# Arachis hypogaea Ahy_B06g086060 30S ribosomal protein S9(predicted)

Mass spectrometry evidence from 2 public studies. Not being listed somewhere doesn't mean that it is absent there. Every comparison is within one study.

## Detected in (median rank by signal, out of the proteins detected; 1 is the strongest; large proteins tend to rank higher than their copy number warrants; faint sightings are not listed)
- gynophore [rank 1700 of 5700 (1 study)]
- seed [rank 2000 of 3100 (1 study)]

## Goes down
- gynophores (pegs) of field-grown peanut cultivar Huayu 25; underground pegs (5 days in soil) vs aerial pegs: 1.7-fold (n=3)